== Fructose-bisphosphate aldolase C (Aldoc) in Rattus norvegicus [P09117] ==

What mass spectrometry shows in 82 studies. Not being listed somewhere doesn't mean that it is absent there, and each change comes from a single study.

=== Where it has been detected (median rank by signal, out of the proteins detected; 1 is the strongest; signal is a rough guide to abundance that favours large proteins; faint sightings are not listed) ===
- spinal cord; rank 44 of 5500 (4 studies, 38 to 47)
- cerebellar white matter; rank 55 of 4900 (1 study)
- INS-1E cells; rank 90 of 10000 (1 study)
- retina; rank 23 of 520 (2 studies)
- medial amygdala; rank 68 of 4500 (1 study)
- hippocampus; rank 64 of 4000 (11 studies, middle half 51 to 82)
- cerebellum molecular layer; rank 75 of 5100 (1 study)
- spinal dorsal horn; rank 45 of 1700 (1 study)
- visual cortex; rank 49 of 1900 (1 study)
- trigeminal ganglion; rank 90 of 4800 (1 study)
- brain; rank 74 of 3200 (9 studies, middle half 64 to 120)
- neocortex; rank 78 of 3300 (1 study)
- ependymal cells; rank 48 of 1100 (1 study)
- skeletal muscle; rank 93 of 3400 (1 study)
- frontal cortex; rank 150 of 5800 (2 studies, 130 to 170)
- nucleus accumbens; rank 180 of 5900 (2 studies, 120 to 250)
- cerebral cortex; rank 160 of 3900 (1 study)
- cochlea; rank 130 of 2000 (1 study)
- lateral septum; rank 190 of 3800 (1 study)
- cortical neurons; rank 190 of 3300 (2 studies, 180 to 200)
- C6 cells; rank 110 of 1100 (2 studies, 72 to 150)
- medial prefrontal cortex; rank 270 of 4500 (1 study)
- oligodendrocyte precursor cells; rank 280 of 3400 (1 study)
- PC12 cells; rank 450 of 3600 (3 studies, 370 to 1300)
- bone marrow mesenchymal stromal cells; rank 650 of 7300 (1 study)
- cerebrospinal fluid; rank 300 of 990 (1 study)
- cultured neuronal cells; rank 980 of 6300 (1 study)
- neurointermediate lobe of pituitary; rank 1200 of 7400 (2 studies, 910 to 1400)
- kidney; rank 1200 of 7300 (3 studies, 1100 to 4800)
- heart primordium; rank 1500 of 7200 (1 study)
- primitive heart tube; rank 1500 of 7100 (1 study)
- cardiomyocytes; rank 1100 of 3500 (4 studies, 460 to 1700)
- heart left ventricle; rank 900 of 2000 (2 studies, 130 to 1700)
- testis; rank 1300 of 3000 (4 studies, 780 to 1900)
- lung; rank 2100 of 7600 (2 studies, 1300 to 2900)
- cardiomyocyte-neuron co-culture; rank 1200 of 2500 (1 study)
- left atrium; rank 2300 of 5600 (1 study)
- right atrium; rank 2400 of 5700 (1 study)
- atrial cardiomyocytes; rank 2300 of 4400 (1 study)
- heart; rank 2300 of 4400 (5 studies, 650 to 4000)
- right ventricle; rank 2700 of 5300 (1 study)
- submandibular gland; rank 2600 of 4700 (1 study)
- left ventricle; rank 3000 of 5400 (1 study)

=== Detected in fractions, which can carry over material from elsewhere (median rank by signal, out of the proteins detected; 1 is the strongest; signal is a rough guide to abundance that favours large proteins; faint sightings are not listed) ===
- prefrontal cortex, cytosol; rank 17 of 1200 (2 studies)
- INS-1E cells, cytoplasm; rank 48 of 6800 (1 study)
- prefrontal cortex, synaptosol; rank 18 of 850 (1 study)
- prefrontal cortex, non-synaptic mitochondria; rank 22 of 960 (1 study)
- striatum, membranes; rank 47 of 2400 (1 study)
- hippocampus, synaptoneurosomes; rank 92 of 3800 (1 study)
- brain, synaptic vesicles; rank 82 of 2300 (2 studies, 82 to 83)
- hippocampus, synaptosomes; rank 100 of 2100 (1 study)
- prefrontal cortex, synaptosomes; rank 96 of 1800 (1 study)
- frontal cortex, synaptosomes; rank 270 of 6700 (1 study)
- cultured neurons, membranes; rank 500 of 2300 (1 study)
- PC12 cells, culture medium; rank 570 of 1900 (1 study)
- cultured neuronal cells, culture medium; rank 720 of 2900 (1 study)
- INS-1E cells, membranes; rank 2400 of 9300 (1 study)

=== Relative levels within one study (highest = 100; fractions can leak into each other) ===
- brain 100, testis 3, skeletal muscle 3, heart 1, down to kidney 1
- skeletal muscle 100, testis 6, kidney 4, lung 3
- fractions of INS-1E cells: cytoplasm 100, whole 29, membranes 1, nucleus 1

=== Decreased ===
- rat INS-1E insulinoma cells; thapsigargin 200 nM (16 h) vs untreated: 1.6-fold (n=2)
- rat INS-1E insulinoma cells; thapsigargin 200 nM (24 h) vs untreated: 1.7-fold (n=2)
- lungs of neonatal rats; bronchopulmonary dysplasia model with vehicle vs sham: quantified only in Sham (n=6)
- neonatal rat ventricular myocytes in culture; Tbx18 transduction vs GFP transduction: 1.8-fold (n=5)

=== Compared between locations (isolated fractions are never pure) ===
- Rattus norvegicus; brain vs liver: quantified only in brain (n=3)
- Rattus norvegicus; C6 glioma cells vs astrocytes: 14-fold higher (n=11)
- Rattus norvegicus; cardiac fibroblasts vs cardiomyocytes: 5.2-fold lower (n=3)
- Rattus norvegicus INS-1E cells; cytoplasm vs total lysate: 2.4-fold higher (n=3)
- Rattus norvegicus INS-1E cells; membrane fraction vs total lysate: 32-fold lower (n=3)
- Rattus norvegicus INS-1E cells; nucleus vs total lysate: 73-fold lower (n=3)
- heart tissue of rats; left atrium vs left ventricle: 2-fold higher (n=3)
- Rattus norvegicus; liver vs brain: quantified only in brain (n=8, technical repeats)
- Rattus norvegicus; leg muscle vs kidney: 24-fold higher (n=4)
- Rattus norvegicus; testis vs kidney: 1.5-fold higher (n=4)